**CD630_35650 – Transcriptional regulator, GntR family in Clostridioides difficile**

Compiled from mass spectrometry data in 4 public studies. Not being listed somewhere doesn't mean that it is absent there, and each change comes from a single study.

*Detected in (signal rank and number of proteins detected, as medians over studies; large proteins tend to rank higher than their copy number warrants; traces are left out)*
- cultured cells (Clostridioides difficile with Agathobacter rectalis): #400 of 1700 (1 study)
- cultured cells: #470 of 1600 (3 studies, 290 to 700)

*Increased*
- spores vs vegetative cells, in spores of Clostridioides difficile 630 vs vegetative cells of Clostridioides difficile 630 grown in culture: 1.9x (n=3)